**dTDP-rhamnose**

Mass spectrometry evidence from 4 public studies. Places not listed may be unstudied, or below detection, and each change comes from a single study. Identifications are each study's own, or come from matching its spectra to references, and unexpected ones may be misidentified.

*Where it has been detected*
- cultured cells (Synechococcus elongatus); 3 studies
- stomach contents (Mus musculus); 1 study
- colon contents (Mus musculus); 1 study

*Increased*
- Synechococcus elongatus PCC 11801 cells grown at 1% CO2; OgdA/SsaD succinate-producing strain vs wild type: 2.3-fold (n=3)
- Synechococcus elongatus PCC 11801 cells grown at 1% CO2; OgdA/SsaD/PEPC succinate-producing strain vs wild type: 1.9-fold (n=3)

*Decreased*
- luminal contents of the stomach of C57BL/6 mice; amoxicillin vs vehicle: 7.9-fold (n=6)